Cricetulus griseus I79_021884 (Beta-glucuronidase)

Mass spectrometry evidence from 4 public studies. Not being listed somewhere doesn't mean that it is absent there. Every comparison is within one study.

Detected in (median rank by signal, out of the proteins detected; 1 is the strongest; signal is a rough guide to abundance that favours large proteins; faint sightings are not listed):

* CHO-K1GS cells [#490 of 4700 (1 study)]
* CHO-K1 cells [#1600 of 4400 (3 studies, 1300 to 2200)]

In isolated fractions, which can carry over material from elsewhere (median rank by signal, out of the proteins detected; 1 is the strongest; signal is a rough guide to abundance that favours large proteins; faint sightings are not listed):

* CHO cells, subcellular fractions pooled [#760 of 4600 (1 study)]

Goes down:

* stationary phase (168 h) vs exponential growth phase (96 h) — non-antibody-producing CHO-K1GS cells grown in shake-flask culture — 1.8-fold (n=4)